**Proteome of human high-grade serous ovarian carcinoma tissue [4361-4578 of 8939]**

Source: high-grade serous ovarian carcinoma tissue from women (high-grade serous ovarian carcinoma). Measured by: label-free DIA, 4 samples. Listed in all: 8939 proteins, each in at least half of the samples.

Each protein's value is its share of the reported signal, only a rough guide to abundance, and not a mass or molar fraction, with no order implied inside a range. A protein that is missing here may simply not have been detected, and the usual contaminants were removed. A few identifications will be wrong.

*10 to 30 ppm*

| gene | protein name |
| --- | --- |
| AAGAB | Alpha- and gamma-adaptin-binding protein p34 |
| AASS | Alpha-aminoadipic semialdehyde synthase, mitochondrial |
| ABAT | 4-aminobutyrate aminotransferase, mitochondrial |
| ABCB7 | Iron-sulfur clusters transporter ABCB7, mitochondrial |
| ADD2 | Beta-adducin |
| AGTRAP | Type-1 angiotensin II receptor-associated protein |
| ALG11 | GDP-Man:Man(3)GlcNAc(2)-PP-Dol alpha-1,2-mannosyltransferase |
| ANAPC7 | Anaphase-promoting complex subunit 7 |
| ANKRD28 | Serine/threonine-protein phosphatase 6 regulatory ankyrin repeat subunit A |
| ANKS1A | Ankyrin repeat and SAM domain-containing protein 1A |
| ANO6 | Anoctamin-6 |
| APPL2 | DCC-interacting protein 13-beta |
| ARAF | Serine/threonine-protein kinase A-Raf |
| ARHGEF18 | Rho guanine nucleotide exchange factor 18 |
| ARID1B | AT-rich interactive domain-containing protein 1B |
| ARSD | Arylsulfatase D |
| ASCC2 | Activating signal cointegrator 1 complex subunit 2 |
| ATRAID | All-trans retinoic acid-induced differentiation factor |
| AVL9 | Late secretory pathway protein AVL9 homolog |
| BLOC1S4 | Biogenesis of lysosome-related organelles complex 1 subunit 4 |
| BOD1L1 | Biorientation of chromosomes in cell division protein 1-like 1 |
| BPTF | Nucleosome-remodeling factor subunit BPTF |
| BSDC1 | BSD domain-containing protein 1 |
| BUD23 | 18S rRNA (guanine-N(7))-methyltransferase |
| CCDC9 | Coiled-coil domain-containing protein 9 |
| CCDC90B | Coiled-coil domain-containing protein 90B, mitochondrial |
| CCZ1B/CCZ1 | Vacuolar fusion protein CCZ1 homolog B |
| CD248 | Endosialin |
| CD36 | Platelet glycoprotein 4 |
| CERS6 | Ceramide synthase 6 |
| CHCHD1 | Small ribosomal subunit protein mS37 |
| CLASP2 | CLIP-associating protein 2 |
| CMSS1 | Protein CMSS1 |
| CNNM4 | Metal transporter CNNM4 |
| COG4 | Conserved oligomeric Golgi complex subunit 4 |
| COMMD5 | COMM domain-containing protein 5 |
| CPD | Carboxypeptidase D |
| CPN1 | Carboxypeptidase N catalytic chain |
| CTBS | Di-N-acetylchitobiase |
| CYP2S1 | Cytochrome P450 2S1 |
| DCDC2 | Doublecortin domain-containing protein 2 |
| DCTN5 | Dynactin subunit 5 |
| DIP2B | Disco-interacting protein 2 homolog B |
| DNAJB4 | DnaJ homolog subfamily B member 4 |
| DOCK9 | Dedicator of cytokinesis protein 9 |
| DOK1 | Docking protein 1 |
| DPP9 | Dipeptidyl peptidase 9 |
| DUSP12 | Dual specificity protein phosphatase 12 |
| EHBP1L1 | EH domain-binding protein 1-like protein 1 |
| EHMT2 | Histone-lysine N-methyltransferase EHMT2 |
| EIF2D | Eukaryotic translation initiation factor 2D |
| ELANE | Neutrophil elastase |
| EMC4 | ER membrane protein complex subunit 4 |
| EMC6 | ER membrane protein complex subunit 6 |
| ENG | Endoglin |
| EXOSC4 | Exosome complex component RRP41 |
| F10 | Coagulation factor X |
| FAM177A1 | Protein FAM177A1 |
| FBLIM1 | Filamin-binding LIM protein 1 |
| FCGR1A | High affinity immunoglobulin gamma Fc receptor I |
| FCGR2B | Low affinity immunoglobulin gamma Fc region receptor II-b |
| FGGY | FGGY carbohydrate kinase domain-containing protein |
| FHIP2A | FHF complex subunit HOOK interacting protein 2A |
| FNDC3B | Fibronectin type III domain-containing protein 3B |
| FOXK2 | Forkhead box protein K2 |
| FOXRED1 | FAD-dependent oxidoreductase domain-containing protein 1 |
| GAMT | Guanidinoacetate N-methyltransferase |
| GATAD2A | Transcriptional repressor p66-alpha |
| GATB | Glutamyl-tRNA(Gln) amidotransferase subunit B, mitochondrial |
| GFER | FAD-linked sulfhydryl oxidase ALR |
| GOLM1 | Golgi membrane protein 1 |
| GOPC | Golgi-associated PDZ and coiled-coil motif-containing protein |
| GPC2 | Glypican-2 |
| GTPBP1 | GTP-binding protein 1 |
| HAX1 | HCLS1-associated protein X-1 |
| HCCS | Holocytochrome c-type synthase |
| HLTF | Helicase-like transcription factor |
| HOOK3 | Protein Hook homolog 3 |
| HPF1 | Histone PARylation factor 1 |
| HS2ST1 | Heparan sulfate 2-O-sulfotransferase 1 |
| HSPA4L | Heat shock 70 kDa protein 4L |
| IDO1 | Indoleamine 2,3-dioxygenase 1 |
| IFI44 | Interferon-induced protein 44 |
| IFT27 | Intraflagellar transport protein 27 homolog |
| IGHV3-64D | Immunoglobulin heavy variable 3-64D |
| IGLL1 | Immunoglobulin lambda-like polypeptide 1 |
| IMPACT | Protein IMPACT |
| INPP5F | Phosphatidylinositide phosphatase SAC2 |
| IPO11 | Importin-11 |
| ITGA7 | Integrin alpha-7 |
| ITM2B | Integral membrane protein 2B |
| KIF2A | Kinesin-like protein KIF2A |
| LRRC20 | Leucine-rich repeat-containing protein 20 |
| LRRFIP2 | Leucine-rich repeat flightless-interacting protein 2 |
| LSM12 | Protein LSM12 |
| MAN1A1 | Mannosyl-oligosaccharide 1,2-alpha-mannosidase IA |
| MAPKAPK2 | MAP kinase-activated protein kinase 2 |
| MARCHF5 | E3 ubiquitin-protein ligase MARCHF5 |
| ME3 | NADP-dependent malic enzyme, mitochondrial |
| MECR | Enoyl-[acyl-carrier-protein] reductase, mitochondrial |
| MED10 | Mediator of RNA polymerase II transcription subunit 10 |
| MELTF | Melanotransferrin |
| MGAT1 | Alpha-1,3-mannosyl-glycoprotein 2-beta-N-acetylglucosaminyltransferase |
| Mgu | Uroporphyrinogen-III synthase |
| MICU2 | Calcium uptake protein 2, mitochondrial |
| MIPEP | Mitochondrial intermediate peptidase |
| MLYCD | Malonyl-CoA decarboxylase, mitochondrial |
| MOCOS | Molybdenum cofactor sulfurase |
| MOCS3 | Adenylyltransferase and sulfurtransferase MOCS3 |
| MORF4L1 | Mortality factor 4-like protein 1 |
| MPC1 | Mitochondrial pyruvate carrier 1 |
| MPG | DNA-3-methyladenine glycosylase |
| MRPL34 | Large ribosomal subunit protein bL34m |
| MRPL42 | Large ribosomal subunit protein mL42 |
| MRPS11 | Small ribosomal subunit protein uS11m |
| MRPS12 | Small ribosomal subunit protein uS12m |
| MRPS33 | Small ribosomal subunit protein mS33 |
| MRPS5 | Small ribosomal subunit protein uS5m |
| MTA3 | Metastasis-associated protein MTA3 |
| MTPAP | Poly(A) RNA polymerase, mitochondrial |
| MYO1G | Unconventional myosin-Ig |
| NAA38 | N-alpha-acetyltransferase 38, NatC auxiliary subunit |
| NCDN | Neurochondrin |
| NLRP2 | NACHT, LRR and PYD domains-containing protein 2 |
| NOSIP | Nitric oxide synthase-interacting protein |
| NOTCH2 | Neurogenic locus notch homolog protein 2 |
| NPR1 | Atrial natriuretic peptide receptor 1 |
| NQO2 | Ribosyldihydronicotinamide dehydrogenase [quinone] |
| NR2F2 | COUP transcription factor 2 |
| NUDT8 | Mitochondrial coenzyme A diphosphatase NUDT8 |
| NXT2 | NTF2-related export protein 2 |
| ODAD3 | Outer dynein arm-docking complex subunit 3 |
| OGFOD3 | 2-oxoglutarate and iron-dependent oxygenase domain-containing protein 3 |
| OS9 | Protein OS-9 |
| OXR1 | Oxidation resistance protein 1 |
| OXSM | 3-oxoacyl-[acyl-carrier-protein] synthase, mitochondrial |
| PAIP2 | Polyadenylate-binding protein-interacting protein 2 |
| PARP12 | Protein mono-ADP-ribosyltransferase PARP12 |
| PARVG | Gamma-parvin |
| PAWR | PRKC apoptosis WT1 regulator protein |
| PDF | Peptide deformylase, mitochondrial |
| PDGFRB | Platelet-derived growth factor receptor beta |
| PDLIM3 | PDZ and LIM domain protein 3 |
| PECR | Peroxisomal trans-2-enoyl-CoA reductase |
| PHLDB1 | Pleckstrin homology-like domain family B member 1 |
| PHRF1 | PHD and RING finger domain-containing protein 1 |
| PIGK | GPI-anchor transamidase |
| PIP5K1C | Phosphatidylinositol 4-phosphate 5-kinase type-1 gamma |
| PLVAP | Plasmalemma vesicle-associated protein |
| PNPLA2 | Patatin-like phospholipase domain-containing protein 2 |
| POGZ | Pogo transposable element with ZNF domain |
| POLR1F | DNA-directed RNA polymerase I subunit RPA43 |
| POLR1G | DNA-directed RNA polymerase I subunit RPA34 |
| POLR2K | DNA-directed RNA polymerases I, II, and III subunit RPABC4 |
| PPFIA1 | Liprin-alpha-1 |
| PRUNE1 | Exopolyphosphatase PRUNE1 |
| PTPN9 | Tyrosine-protein phosphatase non-receptor type 9 |
| PTPRK | Receptor-type tyrosine-protein phosphatase kappa |
| RAB23 | Ras-related protein Rab-23 |
| RAB3IL1 | Guanine nucleotide exchange factor for Rab-3A |
| RBFOX2 | RNA binding protein fox-1 homolog 2 |
| RHBDD2 | Rhomboid domain-containing protein 2 |
| RPL7L1 | Ribosomal protein uL30-like |
| RPS6KA1 | Ribosomal protein S6 kinase alpha-1 |
| RRP15 | RRP15-like protein |
| RTKN | Rhotekin |
| RTN4IP1 | NAD(P)H oxidoreductase RTN4IP1, mitochondrial |
| RXRB | Retinoic acid receptor RXR-beta |
| SAAL1 | Protein SAAL1 |
| SDE2 | Splicing regulator SDE2 |
| SDR39U1 | Epimerase family protein SDR39U1 |
| SGCE | Epsilon-sarcoglycan |
| SH3BGRL2 | SH3 domain-binding glutamic acid-rich-like protein 2 |
| SHBG | Sex hormone-binding globulin |
| SHOC2 | Leucine-rich repeat protein SHOC-2 |
| SLC12A9 | Solute carrier family 12 member 9 |
| SLC35A2 | UDP-galactose translocator |
| SLC35E1 | Solute carrier family 35 member E1 |
| SMC4 | Structural maintenance of chromosomes protein 4 |
| SMPDL3B | Acid sphingomyelinase-like phosphodiesterase 3b |
| SPTLC2 | Serine palmitoyltransferase 2 |
| SQLE | Squalene monooxygenase |
| SREK1 | Splicing regulatory glutamine/lysine-rich protein 1 |
| SRPK2 | SRSF protein kinase 2 |
| STX10 | Syntaxin-10 |
| STX18 | Syntaxin-18 |
| SUMF1 | Formylglycine-generating enzyme |
| SURF1 | Surfeit locus protein 1 |
| TBC1D10A | TBC1 domain family member 10A |
| TCEAL4 | Transcription elongation factor A protein-like 4 |
| THOC6 | THO complex subunit 6 |
| THUMPD3 | tRNA (guanine(6)-N(2))-methyltransferase THUMP3 |
| TLE1 | Transducin-like enhancer protein 1 |
| TNXB | Tenascin-X |
| TOR1B | Torsin-1B |
| TRAPPC11 | Trafficking protein particle complex subunit 11 |
| TTC38 | Tetratricopeptide repeat protein 38 |
| UBE2C | Ubiquitin-conjugating enzyme E2 C |
| UBR7 | Putative E3 ubiquitin-protein ligase UBR7 |
| UNC93B1 | Protein unc-93 homolog B1 |
| UPF2 | Regulator of nonsense transcripts 2 |
| USF2 | Upstream stimulatory factor 2 |
| UTP15 | U3 small nucleolar RNA-associated protein 15 homolog |
| VCPIP1 | Deubiquitinating protein VCPIP1 |
| VMP1 | Vacuole membrane protein 1 |
| WAC | WW domain-containing adapter protein with coiled-coil |
| WAS | Actin nucleation-promoting factor WAS |
| WASHC3 | WASH complex subunit 3 |
| WDR3 | WD repeat-containing protein 3 |
| WDR4 | tRNA (guanine-N(7)-)-methyltransferase non-catalytic subunit WDR4 |
| WIZ | Protein Wiz |
| ZC3HC1 | Zinc finger C3HC-type protein 1 |
| ZCCHC3 | Zinc finger CCHC domain-containing protein 3 |
| ZFAND1 | AN1-type zinc finger protein 1 |
| ZMYM4 | Zinc finger MYM-type protein 4 |
| ZNF428 | Zinc finger protein 428 |
| ZNF598 | E3 ubiquitin-protein ligase ZNF598 |
| ZNF687 | Zinc finger protein 687 |